# Uncharacterized protein (DSE), Gallus gallus

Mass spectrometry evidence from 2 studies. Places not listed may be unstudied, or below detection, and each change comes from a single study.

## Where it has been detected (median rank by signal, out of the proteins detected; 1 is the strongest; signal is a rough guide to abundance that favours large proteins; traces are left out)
- chondrogenic micromass culture	#3500 of 5900 (1 study)

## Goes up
- day 15 vs day 1 of chondrogenic culture [chondrogenic micromass cultures from chicken embryonic limb bud chondroprogenitor cells]: 1.9x (n=3)
- day 6 vs day 1 of chondrogenic culture [chondrogenic micromass cultures from chicken embryonic limb bud chondroprogenitor cells]: 2.5x (n=3)

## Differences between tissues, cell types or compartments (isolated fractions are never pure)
- migrasomes (collagen) vs cell body [Gallus gallus embryo cells]: 3.2x higher (n=3)